# JAGN1 (Jagunal homolog 1), Canis lupus

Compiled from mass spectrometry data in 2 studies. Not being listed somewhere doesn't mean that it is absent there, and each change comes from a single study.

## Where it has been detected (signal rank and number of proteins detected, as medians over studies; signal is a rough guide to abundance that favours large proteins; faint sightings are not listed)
• endothelial colony-forming cells  #2600 of 7200 (1 study)

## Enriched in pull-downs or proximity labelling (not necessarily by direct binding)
• claudin 14 pull-down vs GFP alone [anti-GFP pull-downs from MDCK-C7 cells expressing tagged human claudins or GFP]: quantified only in Claudin 14 (n=4)
• claudin 15 pull-down vs GFP alone [anti-GFP pull-downs from MDCK-C7 cells expressing tagged human claudins or GFP]: quantified only in Claudin 15 (n=4)
• claudin 5 pull-down vs GFP alone [anti-GFP pull-downs from MDCK-C7 cells expressing tagged human claudins or GFP]: 3.2x (n=4)